**Escherichia coli Nus factor SuhB (suhB) [P0ADG4]**

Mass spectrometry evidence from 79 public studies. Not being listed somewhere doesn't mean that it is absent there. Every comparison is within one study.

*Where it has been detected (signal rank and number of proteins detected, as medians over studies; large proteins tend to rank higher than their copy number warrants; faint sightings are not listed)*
* cultured cells (Escherichia coli with Escherichia virus T7) — no. 150 of 2700 (1 study)
* cultured cells (Escherichia coli with Escherichia phage hildybeyeler) — no. 290 of 2400 (1 study)
* adhered cells — no. 220 of 1000 (1 study)
* bdelloplasts (Escherichia coli with Bdellovibrio bacteriovorus) — no. 240 of 670 (1 study)
* cultured cells — no. 390 of 1700 (64 studies, middle half 300 to 580)
* biofilm — no. 460 of 2100 (2 studies, 320 to 590)
* cultured cells (Escherichia coli with Eggerthella lenta) — no. 380 of 1300 (1 study)
* cultured cells (Escherichia coli with Piromyces finnis) — no. 570 of 1600 (1 study)
* SNU-C5 cells (Homo sapiens with Escherichia coli) — no. 4700 of 9100 (1 study)

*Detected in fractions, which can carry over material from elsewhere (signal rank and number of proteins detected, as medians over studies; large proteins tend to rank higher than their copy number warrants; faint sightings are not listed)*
* cultured cells, membrane vesicles, gradient fraction 2 — no. 110 of 760 (1 study)
* cultured cells, membrane vesicles, gradient fraction 10 — no. 150 of 1100 (1 study)
* cultured cells, membrane vesicles — no. 180 of 1500 (1 study)
* cultured cells, membrane vesicles, gradient fraction 8 — no. 210 of 2000 (1 study)
* cultured cells, ribosomes — no. 130 of 660 (1 study)
* cultured cells, insoluble fraction — no. 180 of 1100 (1 study)
* cultured cells, 20S particles — no. 200 of 1100 (1 study)
* cultured cells, OOPS interphase — no. 190 of 1100 (1 study)
* cultured cells, membrane vesicles, gradient fraction 7 — no. 260 of 2000 (1 study)
* cultured cells, soluble high molecular weight fraction — no. 280 of 1800 (1 study)
* cultured cells, membrane vesicles, gradient fraction 11 — no. 290 of 1900 (1 study)
* cultured cells, membranes — no. 300 of 2000 (1 study)
* cultured cells, 50S ribosomal particles — no. 220 of 860 (1 study)
* cultured cells, 30S ribosomal particles — no. 260 of 1000 (1 study)
* cultured cells, membrane vesicles, gradient fraction 6 — no. 360 of 2000 (1 study)
* cultured cells, 40S particles — no. 270 of 1000 (1 study)
* cultured cells, membrane vesicles, gradient fraction 3 — no. 350 of 1600 (1 study)
* cultured cells, membrane vesicles, gradient fraction 5 — no. 440 of 2000 (1 study)
* cultured cells, soluble fraction — no. 470 of 2100 (1 study)
* cultured cells, membrane vesicles, gradient fraction 4 — no. 480 of 2000 (1 study)

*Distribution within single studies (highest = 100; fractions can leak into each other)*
* fractions of cultured cells: membrane vesicles, gradient fraction 2 100, membrane vesicles, gradient fraction 8 85, membrane vesicles 85, membrane vesicles, gradient fraction 10 80, down to membrane vesicles, gradient fraction 5 46

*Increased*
* periplasmic hGH production (DsbA signal peptide) vs empty vector, in Escherichia coli W3110 Δrha cells carrying a rhamnose-inducible expression vector, grown in LB: 1.6x (n=3)
* periplasmic hGH production (Hbp signal peptide) vs empty vector, in Escherichia coli W3110 Δrha cells carrying a rhamnose-inducible expression vector, grown in LB: 1.9x (n=3)
* 45 min outgrowth vs stationary phase (0 min), in Escherichia coli K-12 cells growing in LB: 7.1x (n=2)
* 90 min outgrowth vs stationary phase (0 min), in Escherichia coli K-12 cells growing in LB: 11x (n=2)
* hfq deletion vs wild type, in Escherichia coli K-12 MG1655 cells grown in Gutnick minimal medium and nitrogen-starved for 24 h: 1.3x (n=3)
* 5x rnpA49 amplification vs rnpA49 parent, both at 30 C, in Escherichia coli K-12 MG1655 cultures: 1.5x (n=2)
* corramycin (0.125x MIC) vs DMSO, in Escherichia coli ATCC 25922 cells grown in LB to early stationary phase: 1.8x (n=4)
* evolved K4Me2 vs K4e parental strain, during mevalonate production, in engineered formatotrophic Escherichia coli K4 strains carrying the mevalonate pathway plasmid: 3.7x (n=4)
* evolved K4Me2 vs K4e parental strain, in engineered formatotrophic Escherichia coli K4 strains: 1.8x (n=3)
* glucose plus casamino acids vs glucose only, strain LY177, in Escherichia coli cells grown in M9 minimal medium: 1.5x (n=3)
* EPEC-1 TirAA infection (2 h) vs uninfected, in human SNU-C5 colorectal cancer cells: 17x (n=2)

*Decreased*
* nanopillar surface NW-850-5 vs smooth titanium control surface, in Escherichia coli K12 cells recovered from titanium discs after 24 h: 1.4x (n=3)
* early stationary phase vs exponential phase, in Escherichia coli K-12 DH5α cells grown in M9LB medium: 1.5x (n=3)
* sdsR deletion vs wild type, in Escherichia coli K-12 MG1655 cells grown in Gutnick minimal medium and nitrogen-starved for 24 h: 1.5x (n=3)
* Resc4 expression vs natural metC expression, in soluble fraction of E. coli delta metC cells grown in minimal medium to stationary phase: 2x (n=3)

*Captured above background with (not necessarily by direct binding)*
* RpoC-3xFLAG pull-down vs no-FLAG control pull-down, in anti-FLAG pull-downs from formaldehyde-crosslinked Escherichia coli MG1655 cultures: 52x (n=3)

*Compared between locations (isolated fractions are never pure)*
* Tris/SDS-soluble fraction vs Tris-soluble fraction, in Escherichia coli K-12 MG1655 cells grown in LB to early stationary phase: 3.1x lower (n=3)
* outer membrane vesicles vs parent whole bacteria, in Escherichia coli cultured cells: 110x higher (n=3)